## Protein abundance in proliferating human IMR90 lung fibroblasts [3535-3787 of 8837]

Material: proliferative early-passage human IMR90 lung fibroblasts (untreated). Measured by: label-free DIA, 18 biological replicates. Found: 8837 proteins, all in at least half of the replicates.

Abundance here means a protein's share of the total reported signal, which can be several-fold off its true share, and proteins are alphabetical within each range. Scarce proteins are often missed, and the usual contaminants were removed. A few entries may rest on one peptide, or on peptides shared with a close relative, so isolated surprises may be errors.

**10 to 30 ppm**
symbol	accession
AAMDC	Q9H7C9
AAMP	Q13685
AATF	Q9NY61
ABHD11	Q8NFV4
AGO2	Q9UKV8
AKAP11	Q9UKA4
ALG8	Q9BVK2
AMDHD2	Q9Y303
ANKMY2	Q8IV38
ANKRD17	O75179
APIP	Q96GX9
APLP2	Q06481
ARMC8	Q8IUR7
ATG16L1	Q676U5
ATL2	Q8NHH9
ATP2C1	P98194
BABAM1	Q9NWV8
BCS1L	Q9Y276
BORCS5	Q969J3
CALCOCO1	Q9P1Z2
CCNK	O75909
CD82	P27701
CDS2	O95674
CEP43	O95684
CHAMP1	Q96JM3
CHID1	Q9BWS9
CLN6	Q9NWW5
CNPY3	Q9BT09
COL10A1	Q03692
COMMD7	Q86VX2
COX6B1	P14854
CRMP1	Q14194
CRYZL1	O95825
CTDNEP1	O95476
CUX1	CUX1
CWC22	Q9HCG8
CWF19L1	Q69YN2
DBR1	Q9UK59
DCAKD	Q8WVC6
DCN	P07585
DCP1A	Q9NPI6
DCTPP1	Q9H773
DES	P17661
DESI1	Q6ICB0
DGKZ	Q13574
DHX33	Q9H6R0
DIAPH3	Q9NSV4
DOCK5	Q9H7D0
DPH5	Q9H2P9
DPM3	Q9P2X0
DPP7	Q9UHL4
DVL2	O14641
ECD	O95905
EFEMP2	O95967
EFS	O43281
EPM2AIP1	Q7L775
EPN2	O95208
ERI3	O43414
FAM114A2	Q9NRY5
FCGRT	P55899
FKBP15	Q5T1M5
FMR1	Q06787
FN3KRP	Q9HA64
FOSL1	P15407
FRG1	Q14331
FRMD4A	Q9P2Q2
FRYL	O94915
FYTTD1	Q96QD9
GADD45GIP1	Q8TAE8
GATAD2A	Q86YP4
GLUL	P15104
GNB1	P62873
GNG5	P63218
GNPAT	O15228
GOLGA1	Q92805
GOLGA5	Q8TBA6
GOLGA7	Q7Z5G4
GOLM2	Q6P4E1
GOSR1	O95249
GPR176	Q14439
GPSM2	P81274
GPX7	Q96SL4
GTF2A2	P52657
GTF2B	Q00403
GXYLT1	Q4G148
HABP4	Q5JVS0
HPCAL1	P37235
HSD17B7	P56937
HSDL1	Q3SXM5
HTATIP2	Q9BUP3
ICAM1	P05362
IDH3G	P51553
INPP5F	Q9Y2H2
INTS11	Q5TA45
IRF2BP1	Q8IU81
ISYNA1	Q9NPH2
JMJD6	Q6NYC1
JPT2	Q9H910
JUN	P05412
JUNB	P17275
KBTBD2	Q8IY47
KCT2	Q8NC54
KCTD10	Q9H3F6
KIF2C	Q99661
KNTC1	P50748
KRR1	Q13601
LAMTOR5	O43504
LEMD3	Q9Y2U8
LIMD1	Q9UGP4
LLPH	Q9BRT6
LMAN2L	Q9H0V9
LYPLAL1	Q5VWZ2
MAD1L1	Q9Y6D9
MAFF	Q9ULX9
MAK16	Q9BXY0
MAP2K4	P45985
MAPRE3	Q9UPY8
MBD3	O95983
MED23	Q9ULK4
MFSD1	Q9H3U5
MICOS13	Q5XKP0
MLH1	P40692
MORF4L2	Q15014
MRPL53	Q96EL3
MRPS24	Q96EL2
MRPS30	Q9NP92
MRPS31	Q92665
MTERF3	Q96E29
MTMR2	Q13614
MTMR6	Q9Y217
MVK	Q03426
NAA20	P61599
NCOA4	Q13772
NCS1	P62166
NDC80	O14777
NDE1	Q9NXR1
NDRG1	Q92597
NDUFS6	O75380
NIBAN1	Q9BZQ8
NIT1	Q86X76
NOP14	P78316
NOP9	Q86U38
NR2F2	P24468
NSMCE1	Q8WV22
NTPCR	Q9BSD7
NUDT2	P50583
NUF2	Q9BZD4
OCRL	Q01968
ORMDL2	Q53FV1
OVCA2	Q8WZ82
PAK1IP1	Q9NWT1
PALS1	Q8N3R9
PANK4	Q9NVE7
PCDHGC3	Q9UN70
PCYOX1L	Q8NBM8
PDE1C	Q14123
PKN1	Q16512
PLAU	P00749
PLGRKT	Q9HBL7
PM20D2	Q8IYS1
POGLUT2	Q6UW63
POLR1B	Q9H9Y6
PPHLN1	Q8NEY8
PPIE	Q9UNP9
PPP2R5A	Q15172
PPP6R1	Q9UPN7
PQBP1	O60828
PRKAB1	Q9Y478
PRKAR1B	P31321
PRKD1	Q15139
PTP4A2	Q12974
RAB11FIP5	Q9BXF6
RAB12	Q6IQ22
RAB43	Q86YS6
RABL6	Q3YEC7
RACGAP1	Q9H0H5
RBBP6	Q7Z6E9
RBM34	P42696
RBPJ	Q06330
RBX1	P62877
RFC1	P35251
RILPL1	Q5EBL4
RINT1	Q6NUQ1
RNF123	Q5XPI4
RNF214	Q8ND24
RRAGC	Q9HB90
RRP7A	Q9Y3A4
RRP8	O43159
SAC3D1	A6NKF1
SACS	Q9NZJ4
SAMD4B	Q5PRF9
SCAF4	O95104
SCO2	O43819
SFSWAP	Q12872
SH3GLB2	Q9NR46
SHOC2	Q9UQ13
SIRT2	Q8IXJ6
SLC15A4	Q8N697
SLC25A20	O43772
SLC25A32	Q9H2D1
SLC27A4	Q6P1M0
SLC35E1	Q96K37
SLC4A7	Q9Y6M7
SMARCD2	Q92925
SMC1B	Q8NDV3
SPC25	Q9HBM1
SPDL1	Q96EA4
SPRYD4	Q8WW59
SRPK2	P78362
STARD13	Q9Y3M8
STXBP5	Q5T5C0
SUN1	O94901
SYNC	Q9H7C4
TAF7	Q15545
TAP2	Q03519
TBK1	Q9UHD2
TIMP3	P35625
TKFC	Q3LXA3
TLE5	Q08117
TMEM192	Q8IY95
TMEM201	Q5SNT2
TMEM263	Q8WUH6
TPX2	Q9ULW0
TRAPPC4	Q9Y296
TRAPPC8	Q9Y2L5
TRIM24	O15164
TRIM3	O75382
TRIP4	Q15650
TRUB1	Q8WWH5
TSC2	P49815
TSEN34	Q9BSV6
TUBG1	P23258
TXN2	Q99757
UBAC1	Q9BSL1
UBE2Q1	Q7Z7E8
USP11	P51784
USP25	Q9UHP3
VAT1L	Q9HCJ6
VIPAS39	Q9H9C1
VWA8	A3KMH1
WASHC3	Q9Y3C0
WDR37	Q9Y2I8
WIPI2	Q9Y4P8
WNT5A	P41221
XPO4	Q9C0E2
XRCC4	Q13426
YIPF6	Q96EC8
ZC3H14	Q6PJT7
ZC3H18	Q86VM9
ZC3HC1	Q86WB0
ZFP36L1	Q07352
ZNF638	Q14966
ZNF768	Q9H5H4